== Nucleoside-diphosphate-sugar epimerases-like protein (RHTO_03869) in Rhodotorula toruloides ==

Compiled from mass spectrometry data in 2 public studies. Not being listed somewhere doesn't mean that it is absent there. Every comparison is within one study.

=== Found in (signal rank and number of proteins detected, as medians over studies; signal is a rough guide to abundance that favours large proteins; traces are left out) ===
cultured cells; #1300 of 3000 (2 studies, 950 to 1600)

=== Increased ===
Rhodotorula toruloides cells grown on xylose in batch bioreactors | 120 h stationary phase vs 48 h exponential phase | 2.2× (n=3)
Rhodotorula toruloides cells grown on xylose in batch bioreactors | 168 h late stationary phase vs 48 h exponential phase | 2.7× (n=3)